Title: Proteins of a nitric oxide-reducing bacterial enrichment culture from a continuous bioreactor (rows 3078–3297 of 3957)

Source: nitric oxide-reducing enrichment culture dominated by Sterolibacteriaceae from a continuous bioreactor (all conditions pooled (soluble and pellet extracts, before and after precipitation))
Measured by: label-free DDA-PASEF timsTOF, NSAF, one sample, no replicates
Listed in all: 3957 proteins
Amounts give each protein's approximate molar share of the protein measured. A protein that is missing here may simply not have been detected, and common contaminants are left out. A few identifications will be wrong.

OEL83_03890 – DctP family TRAP transporter solute-binding subunit [bin3]  26 ppm
OEL86_17870 – cytochrome-c oxidase, cbb3-type subunit I [bin6]  26 ppm
OEL86_11105 – succinate dehydrogenase iron-sulfur subunit [bin6]  26 ppm
OEL20_08285 – succinate dehydrogenase iron-sulfur subunit [bin2]  26 ppm
OEL53_04630 – translation initiation factor IF-2 [bin8]  26 ppm
OEL90_06170 – SPFH/Band 7/PHB domain protein [bin4]  26 ppm
OHM77_09060 – ABC transporter ATP-binding protein [bin1]  25 ppm
OEL83_19365 – rod shape-determining protein [bin3]  25 ppm
OHM77_08725 – Cytochrome c domain-containing protein  25 ppm
OEL86_19330 – 50S ribosomal protein L10 [bin6]  25 ppm
OEL88_14955 – phenylalanine--tRNA ligase subunit alpha [bin5]  25 ppm
OEL83_18425 – NADH-quinone oxidoreductase subunit NuoF [bin3]  25 ppm
OHM77_08955 – hydrogenase expression/formation protein HypE [bin1]  25 ppm
OEL49_00785 – ATP phosphoribosyltransferase regulatory subunit [bin7]  25 ppm
OEL20_06385 – 3-isopropylmalate dehydrogenase [bin2]  25 ppm
OEL83_15250 – hypothetical protein [bin3]  25 ppm
OHM77_02525 – ribosomal protein S18-alanine N-acetyltransferase [bin1]  25 ppm
OEL49_03395 – glutamyl-tRNA reductase [bin7]  25 ppm
OHM77_03645 – tRNA 2-selenouridine(34) synthase MnmH [bin1]  25 ppm
OEL90_06885 – peptidylprolyl isomerase [bin4]  25 ppm
OEL83_20950 – hypothetical protein [bin3]  25 ppm
OHM77_04635 – type II toxin-antitoxin system VapC family toxin [bin1]  25 ppm
OEL83_17245 – 3-oxoacyl-[acyl-carrier-protein] reductase [bin3]  25 ppm
OEL53_06575 – peptide chain release factor 1 [bin8]  25 ppm
OEL83_16485 – preprotein translocase subunit SecA [bin3]  25 ppm
OEL83_20270 – efflux RND transporter periplasmic adaptor subunit [bin3]  25 ppm
OEL83_07425 – redox-regulated ATPase YchF [bin3]  25 ppm
OEL49_08100 – DEAD/DEAH box helicase [bin7]  25 ppm
OEL83_12830 – chemotaxis protein CheW [bin3]  25 ppm
OHM77_05370 – NADP oxidoreductase [bin1]  24 ppm
OEL49_13470 – ABC transporter ATP-binding protein/permease [bin7]  24 ppm
OEL83_15140 – PAS domain-containing protein [bin3]  24 ppm
OEL20_12795 – YgiQ family radical SAM protein [bin2]  24 ppm
OEL86_03175 – pilus assembly protein [bin6]  24 ppm
OEL49_01635 – 4Fe-4S dicluster domain-containing protein [bin7]  24 ppm
OHM77_03390 – HAD-IA family hydrolase [bin1]  24 ppm
OEL20_11705 – hypothetical protein [bin2]  24 ppm
OEL83_00455 – argininosuccinate synthase [bin3]  24 ppm
OEL90_14025 – L-serine ammonia-lyase, iron-sulfur-dependent, subunit alpha [bin4]  24 ppm
OHM77_11150 – anhydro-N-acetylmuramic acid kinase [bin1]  24 ppm
OHM77_06895 – 4-hydroxybenzoate octaprenyltransferase [bin1]  24 ppm
OEL88_15975 – DEAD/DEAH box helicase [bin5]  24 ppm
OEL53_08920 – Grx4 family monothiol glutaredoxin [bin8]  24 ppm
OEL49_07230 – transketolase [bin7]  24 ppm
OHM77_01315 – DUF4011 domain-containing protein [bin1]  24 ppm
OEL90_05820 – Asp-tRNA(Asn)/Glu-tRNA(Gln) amidotransferase subunit GatB [bin4]  24 ppm
OHM77_06810 – sigma-54 dependent transcriptional regulator [bin1]  24 ppm
OEL83_06495 – ATP-grasp domain-containing protein [bin3]  24 ppm
OEL49_05170 – 6-carboxytetrahydropterin synthase QueD [bin7]  24 ppm
OEL83_01720 – acyl-CoA dehydrogenase family protein [bin3]  24 ppm
OEL20_11735 – tRNA (N6-isopentenyl adenosine(37)-C2)-methylthiotransferase MiaB [bin2]  24 ppm
OEL20_10775 – ribonuclease R [bin2]  24 ppm
OEL49_05500 – SurA N-terminal domain-containing protein [bin7]  24 ppm
OEL53_09520 – phosphoribulokinase [bin8]  24 ppm
OEL83_15265 – ribonuclease Y [bin3]  24 ppm
OHM77_00880 – MarR family transcriptional regulator  24 ppm
OEL88_07765 – CoB--CoM heterodisulfide reductase iron-sulfur subunit B family protein [bin5]  24 ppm
OEL90_01615 – acetolactate synthase [bin4]  24 ppm
OHM77_10490 – class I SAM-dependent methyltransferase [bin1]  24 ppm
OEL88_04160 – Asp-tRNA(Asn)/Glu-tRNA(Gln) amidotransferase subunit GatA [bin5]  24 ppm
OHM77_05460 – flagellar hook-length control protein FliK [bin1]  23 ppm
OEL83_12690 – energy-dependent translational throttle protein EttA [bin3]  23 ppm
OEL86_19050 – transketolase [bin6]  23 ppm
OEL88_00255 – 4-hydroxy-3-polyprenylbenzoate decarboxylase [bin5]  23 ppm
OHM77_12055 – DciA family protein [bin1]  23 ppm
OHM77_00430 – nucleotidyl transferase AbiEii/AbiGii toxin family protein [bin1]  23 ppm
OEL86_05255 – tRNA (adenosine(37)-N6)-threonylcarbamoyltransferase complex transferase subunit TsaD [bin6]  23 ppm
OEL90_12550 – 50S ribosomal protein L17 [bin4]  23 ppm
OEL83_17325 – CBS domain-containing protein [bin3]  23 ppm
OEL83_10535 – transcription termination factor NusA [bin3]  23 ppm
OEL88_12685 – peptide chain release factor 3 [bin5]  23 ppm
OEL83_13265 – AMP-binding protein [bin3]  23 ppm
OEL53_13500 – Phosphoglycerate kinase [under95]  23 ppm
OHM77_05315 – DNA helicase RecQ [bin1]  23 ppm
OEL88_14995 – RNA polymerase sigma factor RpoS [bin5]  23 ppm
OEL88_06085 – CBS domain-containing protein [bin5]  23 ppm
OEL83_13945 – flavodoxin family protein [bin3]  23 ppm
OHM77_02400 – D-amino acid dehydrogenase [bin1]  23 ppm
OHM77_04705 – Uncharacterized protein  23 ppm
OHM77_07520 – UvrD-helicase domain-containing protein [bin1]  23 ppm
OEL83_07500 – acyl-CoA dehydrogenase [bin3]  23 ppm
OHM77_01715 – DUF294 nucleotidyltransferase-like domain-containing protein [bin1]  23 ppm
OHM77_08580 – permease-like cell division protein FtsX [bin1]  23 ppm
OEL88_01010 – type IV pilus secretin PilQ [bin5]  23 ppm
OEL88_14050 – FecR family protein [bin5]  23 ppm
OEL86_11270 – tRNA adenosine(34) deaminase TadA [bin6]  23 ppm
OHM77_10280 – class I SAM-dependent methyltransferase [bin1]  23 ppm
OEL20_10550 – ABC transporter ATP-binding protein [bin2]  23 ppm
OEL20_19210 – erythromycin esterase family protein [bin2]  23 ppm
OHM77_08370 – 16S rRNA (cytosine(967)-C(5))-methyltransferase RsmB [bin1]  23 ppm
OEL90_06660 – excinuclease ABC subunit UvrB [bin4]  23 ppm
OEL20_12875 – DNA translocase FtsK 4TM domain-containing protein [bin2]  23 ppm
OEL53_10185 – dihydroxy-acid dehydratase [bin8]  23 ppm
OHM77_06090 – ATP-binding protein [bin1]  23 ppm
OEL49_01835 – phosphomannomutase/phosphoglucomutase [bin7]  23 ppm
OEL86_09695 – ATP phosphoribosyltransferase regulatory subunit [bin6]  23 ppm
OEL88_11950 – bifunctional aldolase/short-chain dehydrogenase [bin5]  23 ppm
OHM77_03245 – elongation factor P maturation arginine rhamnosyltransferase EarP [bin1]  23 ppm
OHM77_05665 – flagellar biosynthesis protein FlhA [bin1]  23 ppm
OEL88_04855 – glutamate--cysteine ligase [bin5]  22 ppm
OEL86_00955 – ABC transporter ATP-binding protein [bin6]  22 ppm
OHM77_07935 – Uncharacterized protein  22 ppm
OEL83_17825 – BMP family ABC transporter substrate-binding protein [bin3]  22 ppm
OEL88_05595 – ABC transporter ATP-binding protein [bin5]  22 ppm
OEL20_07095 – lytic transglycosylase domain-containing protein [bin2]  22 ppm
OEL86_17500 – hypothetical protein [under95]  22 ppm
OEL88_04575 – tRNA uridine-5-carboxymethylaminomethyl(34) synthesis enzyme MnmG [bin5]  22 ppm
OHM77_06335 – serine/threonine-protein kinase [bin1]  22 ppm
OHM77_10110 – Uncharacterized protein  22 ppm
OHM77_10650 – biotin--[acetyl-CoA-carboxylase] ligase [bin1]  22 ppm
OEL20_19370 – threonine synthase [bin2]  22 ppm
OEL20_07620 – glutamate synthase-related protein [bin2]  22 ppm
OEL90_11380 – peptide chain release factor 1 [bin4]  22 ppm
OEL83_14680 – hypothetical protein [bin3]  22 ppm
OEL20_08675 – ATPase, T2SS/T4P/T4SS family [bin2]  22 ppm
OEL86_18325 – HPr(Ser) kinase/phosphatase [bin6]  22 ppm
OEL83_15435 – hypothetical protein [bin3]  22 ppm
OHM77_00600 – PepSY domain-containing protein [bin1]  22 ppm
OEL83_17250 – electron transfer flavoprotein subunit alpha [bin3]  22 ppm
OEL49_07105 – peptidylprolyl isomerase [bin7]  22 ppm
OEL88_09315 – GspE/PulE family protein [bin5]  22 ppm
OEL49_05560 – succinate dehydrogenase iron-sulfur subunit [bin7]  22 ppm
OHM77_00500 – Uncharacterized protein  22 ppm
OHM77_11095 – lytic transglycosylase domain-containing protein [bin1]  22 ppm
OEL88_01800 – hypothetical protein [bin5]  22 ppm
OHM77_09530 – response regulator [bin1]  22 ppm
OEL20_14465 – aspartate/tyrosine/aromatic aminotransferase [bin2]  22 ppm
OEL86_16795 – aspartate/tyrosine/aromatic aminotransferase [bin6]  22 ppm
OEL86_17885 – cytochrome-c oxidase, cbb3-type subunit III [bin6]  22 ppm
OEL88_16050 – tRNA 2-thiouridine(34) synthase MnmA [bin5]  22 ppm
OHM77_00435 – transcriptional regulator [bin1]  22 ppm
OHM77_10145 – ABC transporter permease [bin1]  22 ppm
OEL83_16870 – YkgJ family cysteine cluster protein [bin3]  22 ppm
OEL88_09395 – arginyltransferase [bin5]  22 ppm
OEL88_13885 – response regulator [bin5]  22 ppm
OEL88_00770 – ABC transporter substrate-binding protein [bin5]  22 ppm
OEL88_13480 – DUF4124 domain-containing protein [bin5]  22 ppm
OHM77_04655 – spore coat U domain-containing protein [bin1]  22 ppm
OHM77_00325 – GGDEF domain-containing protein [bin1]  22 ppm
OEL83_03060 – hypothetical protein [bin3]  22 ppm
OEL86_08250 – orotidine-5'-phosphate decarboxylase [bin6]  22 ppm
OEL86_06655 – ABC transporter ATP-binding protein/permease [bin6]  22 ppm
OEL90_12650 – 50S ribosomal protein L14 [bin4]  22 ppm
OEL20_13820 – ABC transporter ATP-binding protein/permease [bin2]  22 ppm
OEL88_04900 – DUF3683 domain-containing protein [bin5]  22 ppm
OEL88_07015 – NapH/MauN family ferredoxin-type protein [bin5]  22 ppm
OEL49_06645 – excinuclease ABC subunit UvrA [bin7]  21 ppm
OHM77_13155 – fumarate/nitrate reduction transcriptional regulator Fnr [bin1]  21 ppm
OHM77_05435 – flagellin [bin1]  21 ppm
OEL88_08740 – monovalent cation:proton antiporter-2 (CPA2) family protein [bin5]  21 ppm
OEL86_11120 – 2-oxoglutarate dehydrogenase E1 component [bin6]  21 ppm
OEL83_05795 – carbamoyl-phosphate synthase large subunit [bin3]  21 ppm
OEL90_11625 – shikimate dehydrogenase [bin4]  21 ppm
OEL20_05990 – NADH-quinone oxidoreductase subunit NuoG [bin2]  21 ppm
OEL83_10905 – hypothetical protein [bin3]  21 ppm
OHM77_03605 – chromate resistance protein [bin1]  21 ppm
OEL83_19255 – ATP-dependent chaperone ClpB [bin3]  21 ppm
OEL20_17980 – Fe-S protein assembly chaperone HscA [bin2]  21 ppm
OEL88_14105 – electron transfer flavoprotein subunit beta/FixA family protein [bin5]  21 ppm
OEL49_15525 – electron transfer flavoprotein subunit beta/FixA family protein [bin7]  21 ppm
OEL86_04135 – electron transfer flavoprotein subunit beta/FixA family protein [bin6]  21 ppm
OEL20_05605 – electron transfer flavoprotein subunit beta/FixA family protein [bin2]  21 ppm
OHM77_08105 – efflux RND transporter permease subunit [bin1]  21 ppm
OEL90_13480 – chaperonin GroEL [bin4]  21 ppm
OEL88_10185 – efflux RND transporter permease subunit [bin5]  21 ppm
OEL88_14395 – serine O-acetyltransferase [bin5]  21 ppm
OEL83_10110 – universal stress protein [bin3]  21 ppm
OEL90_00685 – thiol peroxidase [bin4]  21 ppm
OEL20_17035 – outer membrane protein assembly factor BamE [bin2]  21 ppm
OHM77_04950 – M48 family metallopeptidase [bin1]  21 ppm
OHM77_02385 – spermidine synthase [bin1]  21 ppm
OHM77_08920 – acetyltransferase [bin1]  21 ppm
OEL86_08245 – 30S ribosomal protein S16 [bin6]  21 ppm
OEL83_20380 – hypothetical protein [bin3]  21 ppm
OEL20_03410 – Fe(3+) ABC transporter substrate-binding protein [bin2]  21 ppm
OEL88_12715 – formate dehydrogenase subunit beta [bin5]  21 ppm
OEL90_03810 – translation initiation factor IF-3 [bin4]  21 ppm
OEL49_02620 – isoleucine--tRNA ligase [bin7]  21 ppm
OEL86_13475 – YgiQ family radical SAM protein [bin6]  21 ppm
OHM77_03410 – selenide, water dikinase SelD [bin1]  21 ppm
OHM77_09975 – SDR family oxidoreductase [bin1]  21 ppm
OHM77_07735 – quinol dehydrogenase ferredoxin subunit NapH [bin1]  21 ppm
OEL49_11615 – outer membrane protein assembly factor BamA [bin7]  21 ppm
OEL90_10705 – branched-chain amino acid aminotransferase [bin4]  21 ppm
OEL20_13015 – 30S ribosomal protein S16 [bin2]  21 ppm
OHM77_10045 – cobyrinate a,c-diamide synthase [bin1]  21 ppm
OEL88_03385 – glutamate-1-semialdehyde 2,1-aminomutase [bin5]  21 ppm
OEL83_14635 – Hsp20/alpha crystallin family protein [bin3]  21 ppm
OEL86_07665 – dihydroorotase [bin6]  21 ppm
OEL49_04330 – cysteine synthase CysM [bin7]  21 ppm
OEL49_00450 – carbamoyl-phosphate synthase large subunit [bin7]  21 ppm
OEL90_11990 – preprotein translocase subunit SecA [bin4]  21 ppm
OEL86_18115 – glutamate--cysteine ligase [bin6]  20 ppm
OHM77_09660 – sigma-54-dependent Fis family transcriptional regulator [bin1]  20 ppm
OEL83_09225 – transferase [bin3]  20 ppm
OEL20_17190 – dihydroorotase [bin2]  20 ppm
OEL49_00345 – NADH-quinone oxidoreductase subunit NuoG [bin7]  20 ppm
OHM77_13040 – CbbQ/NirQ/NorQ/GpvN family protein [bin1]  20 ppm
OEL83_02240 – methionine adenosyltransferase [bin3]  20 ppm
OEL83_19785 – 1-deoxy-D-xylulose-5-phosphate reductoisomerase [bin3]  20 ppm
OHM77_09190 – helix-turn-helix domain-containing protein [bin1]  20 ppm
OEL83_13560 – L,D-transpeptidase [bin3]  20 ppm
OEL83_05715 – elongation factor G [bin3]  20 ppm
OEL83_08350 – phosphoglycerate kinase [bin3]  20 ppm
OEL88_13400 – MltA domain-containing protein [bin5]  20 ppm
OEL83_14795 – FixH family protein [bin3]  20 ppm
OEL49_03085 – pyruvate kinase [bin7]  20 ppm
OHM77_09680 – prolipoprotein diacylglyceryl transferase [bin1]  20 ppm
OEL20_10275 – adenosylcobalamin-dependent ribonucleoside-diphosphate reductase [bin2]  20 ppm
OEL20_07530 – ATP-dependent protease ATPase subunit HslU [bin2]  20 ppm
OEL88_05410 – NADH-quinone oxidoreductase subunit NuoG [bin5]  20 ppm
OHM77_00920 – Uncharacterized protein  20 ppm
OHM77_05275 – L,D-transpeptidase family protein [bin1]  20 ppm
OHM77_00660 – ABC transporter ATP-binding protein [bin1]  20 ppm
OEL88_09190 – diguanylate cyclase [bin5]  20 ppm
OEL88_08985 – ATP-binding protein [bin5]  20 ppm
OEL49_16870 – 30S ribosomal protein S12 methylthiotransferase RimO [bin7]  20 ppm
OHM77_10100 – threonine-phosphate decarboxylase CobD [bin1]  20 ppm
OEL20_09800 – primosomal protein N' [bin2]  20 ppm
OEL20_03045 – tRNA uridine-5-carboxymethylaminomethyl(34) synthesis GTPase MnmE [bin2]  20 ppm